tpp1 – Trehalose-phosphatase, Schizosaccharomyces pombe

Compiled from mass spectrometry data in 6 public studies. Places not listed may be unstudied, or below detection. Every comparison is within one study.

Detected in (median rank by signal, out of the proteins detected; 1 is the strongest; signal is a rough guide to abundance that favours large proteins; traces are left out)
cultured cells  rank 520 of 1800 (4 studies, 400 to 580)

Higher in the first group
Schizosaccharomyces pombe whole-cell lysates | phosphate-free medium for 4 h vs before starvation | 1.5x
Schizosaccharomyces pombe whole-cell lysates | phosphate-free medium for 8 h vs before starvation | 1.7x
Schizosaccharomyces pombe whole-cell lysates | phosphate-free medium for 12 h vs before starvation | 1.8x
Schizosaccharomyces pombe whole-cell lysates | phosphate-free medium for 24 h vs before starvation | 1.7x
culture medium of Schizosaccharomyces pombe cells grown in defined synthetic medium for 12 h | phosphate starvation for 12 h vs phosphate-replete medium | 2x (n=3)